**Pseudomonas putida Arabinose 5-phosphate isomerase (PP_0957)**

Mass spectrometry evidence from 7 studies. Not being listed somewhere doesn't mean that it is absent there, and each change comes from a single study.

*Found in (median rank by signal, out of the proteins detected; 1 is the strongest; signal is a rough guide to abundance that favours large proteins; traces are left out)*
- cultured cells: no. 740 of 1800 (7 studies, 550 to 900)

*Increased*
- 24 h vs 8 h in tubes, in Pseudomonas putida KT2440 engineered strain 2595: 1.7-fold (n=3)
- 48 h vs 8 h in tubes, in Pseudomonas putida KT2440 engineered strain 2595: 2.2-fold (n=3)
- CRISPRi of PP_0812, PP_0815 vs control strain, in Pseudomonas putida KT2440 isoprenol-producing CRISPRi strains: 1.8-fold (n=3)
- CRISPRi of PP_0813, PP_0815, PP_1317 vs control strain, in Pseudomonas putida KT2440 isoprenol-producing CRISPRi strains: 1.7-fold (n=3)